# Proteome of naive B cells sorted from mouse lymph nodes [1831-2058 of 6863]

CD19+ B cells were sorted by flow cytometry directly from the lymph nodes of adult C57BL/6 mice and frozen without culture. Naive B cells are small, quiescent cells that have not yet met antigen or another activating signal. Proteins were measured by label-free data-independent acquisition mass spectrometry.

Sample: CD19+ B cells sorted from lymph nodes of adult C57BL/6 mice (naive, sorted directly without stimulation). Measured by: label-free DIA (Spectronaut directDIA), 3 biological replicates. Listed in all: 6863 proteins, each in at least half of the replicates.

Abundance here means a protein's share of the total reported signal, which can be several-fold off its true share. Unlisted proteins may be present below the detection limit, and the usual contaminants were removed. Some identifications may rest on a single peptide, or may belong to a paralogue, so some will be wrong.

| Gene name | Accession | Name | Share (ppm) |
| --- | --- | --- | --- |
| Ube2t | Q9CQ37 | Ubiquitin-conjugating enzyme E2 T | 51 |
| Mapk14 | P47811 | Mitogen-activated protein kinase 14 | 51 |
| Prkaa1 | Q5EG47 | 5'-AMP-activated protein kinase catalytic subunit alpha-1 | 51 |
| Atm | Q62388 | Serine-protein kinase ATM | 50 |
| Elac2 | Q80Y81 | Zinc phosphodiesterase ELAC protein 2 | 50 |
| Pccb | Q99MN9 | Propionyl-CoA carboxylase beta chain, mitochondrial | 50 |
| Apool | Q78IK4 | MICOS complex subunit Mic27 | 50 |
| Serpinc1 | P32261 | Antithrombin-III | 50 |
| Larp7 | Q05CL8 | La-related protein 7 | 50 |
| Atp5mk | Q78IK2 | ATP synthase F(0) complex subunit k, mitochondrial | 50 |
| Sh3bgrl | Q9JJU8 | Adapter Sh3bgrl | 50 |
| Grap | Q9CX99 | GRB2-related adapter protein | 50 |
| Hmgn5 | Q9JL35 | High mobility group nucleosome-binding domain-containing protein 5 | 50 |
| Plac8 | Q9JI48 | Placenta-specific gene 8 protein | 50 |
| Parp9 | Q8CAS9 | Protein mono-ADP-ribosyltransferase PARP9 | 50 |
| Otulin | Q3UCV8 | Ubiquitin thioesterase otulin | 50 |
| Rbm6 | S4R1W5 | Q5MKIAA4015 protein | 50 |
| Cops3 | O88543 | COP9 signalosome complex subunit 3 | 50 |
| Fkbp2 | P45878 | Peptidyl-prolyl cis-trans isomerase FKBP2 | 50 |
| Chmp1b1 | Q99LU0 | Charged multivesicular body protein 1B1 | 50 |
| Vapb | Q9QY76 | Vesicle-associated membrane protein-associated protein B | 49 |
| Vps16 | Q920Q4 | Vacuolar protein sorting-associated protein 16 homolog | 49 |
| Mdp1 | Q9D967 | Magnesium-dependent phosphatase 1 | 49 |
| Aldoc | P05063 | Fructose-bisphosphate aldolase C | 49 |
| Kat7 | Q5SVQ0 | Histone acetyltransferase KAT7 | 49 |
| Adpgk | Q8VDL4 | ADP-dependent glucokinase | 49 |
| Nutf2 | P61971 | Nuclear transport factor 2 | 49 |
| Rab6a | P35279 | Ras-related protein Rab-6A | 49 |
| Atp6v1h | Q8BVE3 | V-type proton ATPase subunit H | 49 |
| Eif4g3 | Q80XI3 | Eukaryotic translation initiation factor 4 gamma 3 | 49 |
| Dffb | O54788 | DNA fragmentation factor subunit beta | 49 |
| Myo9b | Q9QY06 | Unconventional myosin-IXb | 49 |
| Utp6 | Q8VCY6 | U3 small nucleolar RNA-associated protein 6 homolog | 49 |
| Cpt2 | P52825 | Carnitine O-palmitoyltransferase 2, mitochondrial | 49 |
| Heatr5b | Q8C547 | HEAT repeat-containing protein 5B | 49 |
| Pdlim2 | Q8R1G6 | PDZ and LIM domain protein 2 | 49 |
| Tgtp2/Tgtp1 | Q3T9E4 | T-cell-specific guanine nucleotide triphosphate-binding protein 2 | 49 |
| Vps39 | Q8R5L3 | Vam6/Vps39-like protein | 49 |
| Nelfb | Q8C4Y3 | Negative elongation factor B | 49 |
| Washc2 | Q6PGL7 | WASH complex subunit 2 | 49 |
| Wdr36 | Q3TA68 | Q3WD repeat domain 36 | 49 |
| Csnk2b | P67871 | Casein kinase II subunit beta | 49 |
| Ndufs5 | Q99LY9 | NADH dehydrogenase [ubiquinone] iron-sulfur protein 5 | 49 |
| Exosc2 | Q8VBV3 | Exosome complex component RRP4 | 48 |
| Rer1 | Q9CQU3 | Protein RER1 | 48 |
| Acat2 | Q8CAY6 | Acetyl-CoA acetyltransferase, cytosolic | 48 |
| Rftn1 | Q6A0D4 | Raftlin | 48 |
| Hpf1 | Q8CFE2 | Histone PARylation factor 1 | 48 |
| Ddx27 | Q921N6 | Probable ATP-dependent RNA helicase DDX27 | 48 |
| Gnai3 | Q9DC51 | Guanine nucleotide-binding protein G(i) subunit alpha-3 | 48 |
| Tbcb | Q9D1E6 | Tubulin-folding cofactor B | 48 |
| Lrch1 | P62046 | Leucine-rich repeat and calponin homology domain-containing protein 1 | 48 |
| Gapvd1 | Q6PAR5 | GTPase-activating protein and VPS9 domain-containing protein 1 | 48 |
| Atad2b | E9Q166 | E9ATPase family, AAA domain containing 2B | 48 |
| Rbm28 | Q8CGC6 | RNA-binding protein 28 | 48 |
| Ipo9 | Q91YE6 | Importin-9 | 48 |
| Traf3ip3 | Q8C0G2 | TRAF3-interacting JNK-activating modulator | 48 |
| Ass1 | P16460 | Argininosuccinate synthase | 48 |
| Mbd2 | Q9Z2E1 | Methyl-CpG-binding domain protein 2 | 48 |
| Agap2 | Q3UHD9 | Arf-GAP with GTPase, ANK repeat and PH domain-containing protein 2 | 48 |
| Esyt2 | Q3TZZ7 | Extended synaptotagmin-2 | 48 |
| Sirt7 | Q8BKJ9 | NAD-dependent protein deacetylase sirtuin-7 | 48 |
| Tnfaip8l2 | Q9D8Y7 | Tumor necrosis factor alpha-induced protein 8-like protein 2 | 48 |
| Mark2 | Q05512 | Serine/threonine-protein kinase MARK2 | 48 |
| Mideas | E9Q2I4 | E9Q2Mitotic deacetylase associated SANT domain protein | 48 |
| Nit2 | Q9JHW2 | Omega-amidase NIT2 | 48 |
| Ufl1 | Q8CCJ3 | E3 UFM1-protein ligase 1 | 48 |
| Nipsnap3b | Q9CQE1 | Protein NipSnap homolog 3B | 48 |
| Wnk1 | P83741 | Serine/threonine-protein kinase WNK1 | 48 |
| Vps35l | Q8BWQ6 | VPS35 endosomal protein-sorting factor-like | 48 |
| Lap3 | Q9CPY7 | Cytosol aminopeptidase | 47 |
| Ccdc22 | Q9JIG7 | Coiled-coil domain-containing protein 22 | 47 |
| Spata7 | Q80VP2 | Spermatogenesis-associated protein 7 homolog | 47 |
| Unc93b1 | Q8VCW4 | Protein unc-93 homolog B1 | 47 |
| Sp140 | Q6NSQ5 | Q6Sp140 nuclear body protein | 47 |
| Cisd1 | Q91WS0 | CDGSH iron-sulfur domain-containing protein 1 | 47 |
| Nrf1 | Q9WU00 | Nuclear respiratory factor 1 | 47 |
| Ankhd1 | E9PUR0 | E9Ankyrin repeat and KH domain containing 1 | 47 |
| Polr2g | P62488 | DNA-directed RNA polymerase II subunit RPB7 | 47 |
| Tubg1 | P83887 | Tubulin gamma-1 chain | 47 |
| Tbl3 | Q8C4J7 | Transducin beta-like protein 3 | 47 |
| Pde12 | Q3TIU4 | 2',5'-phosphodiesterase 12 | 47 |
| Ints4 | Q8CIM8 | Integrator complex subunit 4 | 47 |
| Cops5 | O35864 | COP9 signalosome complex subunit 5 | 47 |
| Rbm26 | Q6NZN0 | RNA-binding protein 26 | 47 |
| Virma | A2AIV2 | Protein virilizer homolog | 46 |
| Pip4k2b | Q80XI4 | Phosphatidylinositol 5-phosphate 4-kinase type-2 beta | 46 |
| Upf2 | A2AT37 | Regulator of nonsense transcripts 2 | 46 |
| Birc6 | O88738 | Dual E2 ubiquitin-conjugating enzyme/E3 ubiquitin-protein ligase BIRC6 | 46 |
| Zc3h18 | Q0P678 | Zinc finger CCCH domain-containing protein 18 | 46 |
| Unc13d | B2RUP2 | Protein unc-13 homolog D | 46 |
| Pdlim1 | O70400 | PDZ and LIM domain protein 1 | 46 |
| Ociad1 | Q9CRD0 | OCIA domain-containing protein 1 | 46 |
| Nisch | Q80TM9 | Nischarin | 46 |
| Bag6 | Q9Z1R2 | Large proline-rich protein BAG6 | 46 |
| Rab5b | P61021 | Ras-related protein Rab-5B | 46 |
| Srm | Q64674 | Spermidine synthase | 46 |
| Cyth1 | Q9QX11 | Cytohesin-1 | 46 |
| Plin3 | Q9DBG5 | Perilipin-3 | 46 |
| Ddx41 | Q91VN6 | Probable ATP-dependent RNA helicase DDX41 | 46 |
| Pycr2 | Q922Q4 | Pyrroline-5-carboxylate reductase 2 | 46 |
| Tbcd | Q8BYA0 | Tubulin-specific chaperone D | 46 |
| Cbl | P22682 | E3 ubiquitin-protein ligase CBL | 46 |
| Dhrs4 | Q99LB2 | Dehydrogenase/reductase SDR family member 4 | 46 |
| Plekha2 | Q9ERS5 | Pleckstrin homology domain-containing family A member 2 | 46 |
| Toe1 | Q9D2E2 | Target of EGR1 protein 1 | 46 |
| Seh1l | Q8R2U0 | Nucleoporin SEH1 | 46 |
| Efl1 | Q8C0D5 | Elongation factor-like GTPase 1 | 46 |
| Nudt16 | Q6P3D0 | U8 snoRNA-decapping enzyme | 46 |
| Blk | P16277 | Tyrosine-protein kinase Blk | 45 |
| Dhx30 | Q99PU8 | ATP-dependent RNA helicase DHX30 | 45 |
| Nvl | Q9DBY8 | Nuclear valosin-containing protein-like | 45 |
| Arhgap15 | Q811M1 | Rho GTPase-activating protein 15 | 45 |
| Tnpo3 | Q6P2B1 | Transportin-3 | 45 |
| Akr1b10 | G5E895 | G5Aldo-keto reductase family 1, member B10 (aldose reductase) | 45 |
| Tradd | Q3U0V2 | Tumor necrosis factor receptor type 1-associated DEATH domain protein | 45 |
| Mfap1a/Mfap1b | C0HKD8 | Microfibrillar-associated protein 1A | 45 |
| Brd2 | Q7JJ13 | Bromodomain-containing protein 2 | 45 |
| Aimp2 | Q8R010 | Aminoacyl tRNA synthase complex-interacting multifunctional protein 2 | 45 |
| Scamp3 | O35609 | Secretory carrier-associated membrane protein 3 | 45 |
| Lpcat1 | Q3TFD2 | Lysophosphatidylcholine acyltransferase 1 | 45 |
| Sec23ip | Q6NZC7 | SEC23-interacting protein | 45 |
| Ric8a | Q3TIR3 | Chaperone Ric-8A | 45 |
| Rsu1 | Q01730 | Ras suppressor protein 1 | 45 |
| Gstm1 | P10649 | Glutathione S-transferase Mu 1 | 45 |
| Nploc4 | P60670 | Nuclear protein localization protein 4 homolog | 45 |
| Rfx1 | P48377 | MHC class II regulatory factor RFX1 | 45 |
| Papss1 | Q60967 | Bifunctional 3'-phosphoadenosine 5'-phosphosulfate synthase 1 | 45 |
| Qki | Q9QYS9 | KH domain-containing RNA-binding protein QKI | 45 |
| Kif3b | Q61771 | Kinesin-like protein KIF3B | 45 |
| Psmd9 | Q9CR00 | 26S proteasome non-ATPase regulatory subunit 9 | 45 |
| Slc25a1 | Q8JZU2 | Tricarboxylate transport protein, mitochondrial | 44 |
| Uba3 | Q8C878 | NEDD8-activating enzyme E1 catalytic subunit | 44 |
| Ppp4c | P97470 | Serine/threonine-protein phosphatase 4 catalytic subunit | 44 |
| Plcl2 | Q8K394 | Inactive phospholipase C-like protein 2 | 44 |
| Shmt1 | P50431 | Serine hydroxymethyltransferase, cytosolic | 44 |
| Wdr44 | Q6NVE8 | WD repeat-containing protein 44 | 44 |
| Erbin | Q80TH2 | Erbin | 44 |
| Fam50a | Q9WV03 | Protein FAM50A | 44 |
| Pdxk | Q8K183 | Pyridoxal kinase | 44 |
| Mcmbp | Q8R3C0 | Mini-chromosome maintenance complex-binding protein | 44 |
| Fxr1 | Q61584 | RNA-binding protein FXR1 | 44 |
| Dera | Q91YP3 | Deoxyribose-phosphate aldolase | 44 |
| Pgm3 | Q9CYR6 | Phosphoacetylglucosamine mutase | 44 |
| Acap2 | Q6ZQK5 | Arf-GAP with coiled-coil, ANK repeat and PH domain-containing protein 2 | 44 |
| Ino80 | Q6ZPV2 | Chromatin-remodeling ATPase INO80 | 44 |
| Dpp9 | Q8BVG4 | Dipeptidyl peptidase 9 | 44 |
| Hibch | Q8QZS1 | 3-hydroxyisobutyryl-CoA hydrolase, mitochondrial | 44 |
| Gtf2f2 | Q8R0A0 | General transcription factor IIF subunit 2 | 44 |
| Pin4 | Q9CWW6 | Peptidyl-prolyl cis-trans isomerase NIMA-interacting 4 | 44 |
| Cops6 | O88545 | COP9 signalosome complex subunit 6 | 44 |
| Rfc3 | Q8R323 | Replication factor C subunit 3 | 44 |
| Pcyox1 | Q9CQF9 | Prenylcysteine oxidase 1 | 44 |
| Gfpt1 | P47856 | Glutamine--fructose-6-phosphate aminotransferase [isomerizing] 1 | 44 |
| Ash2l | Q91X20 | Set1/Ash2 histone methyltransferase complex subunit ASH2 | 44 |
| Paf1 | Q8K2T8 | RNA polymerase II-associated factor 1 homolog | 44 |
| Rab3gap1 | Q80UJ7 | Rab3 GTPase-activating protein catalytic subunit | 44 |
| Trir | Q9D735 | Telomerase RNA component interacting RNase | 44 |
| Bri3bp | Q8BXV2 | BRI3-binding protein | 43 |
| Trmt2a | Q8BNV1 | tRNA (uracil-5-)-methyltransferase homolog A | 43 |
| Uckl1 | Q91YL3 | Uridine-cytidine kinase-like 1 | 43 |
| Wdr3 | Q8BHB4 | WD repeat-containing protein 3 | 43 |
| Limd1 | Q9QXD8 | LIM domain-containing protein 1 | 43 |
| Mtor | Q9JLN9 | Serine/threonine-protein kinase mTOR | 43 |
| Lsm14a | Q8K2F8 | Protein LSM14 homolog A | 43 |
| Uqcr10 | Q8R1I1 | Cytochrome b-c1 complex subunit 9 | 43 |
| Mdc1 | Q5PSV9 | Mediator of DNA damage checkpoint protein 1 | 43 |
| Parp2 | O88554 | Poly [ADP-ribose] polymerase 2 | 43 |
| Spcs1 | Q9D958 | Signal peptidase complex subunit 1 | 43 |
| Mrps5 | Q99N87 | Small ribosomal subunit protein uS5m | 43 |
| Tiprl | Q8BH58 | TIP41-like protein | 43 |
| Drap1 | Q9D6N5 | Dr1-associated corepressor | 43 |
| Zc3h15 | Q3TIV5 | Zinc finger CCCH domain-containing protein 15 | 43 |
| Pigs | Q6PD26 | GPI-anchor transamidase component PIGS | 43 |
| Ndufa6 | Q9CQZ5 | NADH dehydrogenase [ubiquinone] 1 alpha subcomplex subunit 6 | 43 |
| Lsm7 | Q9CQQ8 | U6 snRNA-associated Sm-like protein LSm7 | 43 |
| Clasp2 | Q8BRT1 | CLIP-associating protein 2 | 43 |
| Appl1 | Q8K3H0 | DCC-interacting protein 13-alpha | 43 |
| Ptpn2 | Q06180 | Tyrosine-protein phosphatase non-receptor type 2 | 43 |
| Rab8b | P61028 | Ras-related protein Rab-8B | 43 |
| Wdr91 | Q7TMQ7 | WD repeat-containing protein 91 | 43 |
| Prrc1 | Q3UPH1 | Protein PRRC1 | 43 |
| Wdr33 | Q8K4P0 | pre-mRNA 3' end processing protein WDR33 | 43 |
| Mon2 | Q80TL7 | Protein MON2 homolog | 43 |
| H1-0 | P10922 | Histone H1.0 | 43 |
| Acaca | Q5SWU9 | Acetyl-CoA carboxylase 1 | 43 |
| Fyn | P39688 | Tyrosine-protein kinase Fyn | 43 |
| Mrpl12 | Q9DB15 | Large ribosomal subunit protein bL12m | 42 |
| Atp6v0d1 | P51863 | V-type proton ATPase subunit d 1 | 42 |
| Atp1b3 | P97370 | Sodium/potassium-transporting ATPase subunit beta-3 | 42 |
| Rbm5 | Q91YE7 | RNA-binding protein 5 | 42 |
| Acox3 | Q9EPL9 | Peroxisomal acyl-coenzyme A oxidase 3 | 42 |
| Tbl1x | Q9QXE7 | F-box-like/WD repeat-containing protein TBL1X | 42 |
| Rpp30 | O88796 | Ribonuclease P protein subunit p30 | 42 |
| Hm13 | Q9D8V0 | Signal peptide peptidase | 42 |
| Tubgcp3 | P58854 | Gamma-tubulin complex component 3 | 42 |
| Adar | Q99MU3 | Double-stranded RNA-specific adenosine deaminase | 42 |
| Pbdc1 | Q9D0B6 | Protein PBDC1 | 42 |
| Usp47 | Q8BY87 | Ubiquitin carboxyl-terminal hydrolase 47 | 42 |
| Polr2h | Q923G2 | DNA-directed RNA polymerases I, II, and III subunit RPABC3 | 42 |
| Sbno1 | Q689Z5 | Protein strawberry notch homolog 1 | 42 |
| Wdr46 | Q9Z0H1 | WD repeat-containing protein 46 | 42 |
| Nop16 | Q9CPT5 | Nucleolar protein 16 | 42 |
| Slc25a20 | Q9Z2Z6 | Mitochondrial carnitine/acylcarnitine carrier protein | 42 |
| Thoc1 | Q8R3N6 | THO complex subunit 1 | 42 |
| Eif2b5 | Q8CHW4 | Translation initiation factor eIF2B subunit epsilon | 42 |
| Timm50 | Q9D880 | Mitochondrial import inner membrane translocase subunit TIM50 | 42 |
| Elmo2 | Q8BHL5 | Engulfment and cell motility protein 2 | 42 |
| Rfc5 | Q9D0F6 | Replication factor C subunit 5 | 42 |
| Nr2c2 | P49117 | Nuclear receptor subfamily 2 group C member 2 | 42 |
| Ctsa | P16675 | Lysosomal protective protein | 42 |
| Xpo6 | Q924Z6 | Exportin-6 | 42 |
| Snx27 | Q3UHD6 | Sorting nexin-27 | 42 |
| Exosc1 | Q9DAA6 | Exosome complex component CSL4 | 42 |
| Tbk1 | Q9WUN2 | Serine/threonine-protein kinase TBK1 | 42 |
| Gbp6 | A0A0G2JDV3 | Guanylate-binding protein 6 | 42 |
| Il4i1 | O09046 | L-amino-acid oxidase | 42 |
| Pnpt1 | Q8K1R3 | Polyribonucleotide nucleotidyltransferase 1, mitochondrial | 41 |
| Htatsf1 | Q8BGC0 | 17S U2 SnRNP complex component HTATSF1 | 41 |
| Apaf1 | O88879 | Apoptotic protease-activating factor 1 | 41 |
| Gnl2 | Q99LH1 | Nucleolar GTP-binding protein 2 | 41 |
| Ifi211 | P0DOV1 | Interferon-activable protein 211 | 41 |
| Ube3a | O08759 | Ubiquitin-protein ligase E3A | 41 |
| Gimap5 | Q8BWF2 | GTPase IMAP family member 5 | 41 |
| Lamp1 | P11438 | Lysosome-associated membrane glycoprotein 1 | 41 |
| Nrbp1 | Q99J45 | Nuclear receptor-binding protein | 41 |
| Ap3m1 | Q9JKC8 | AP-3 complex subunit mu-1 | 41 |
| Nop9 | Q8BMC4 | Nucleolar protein 9 | 41 |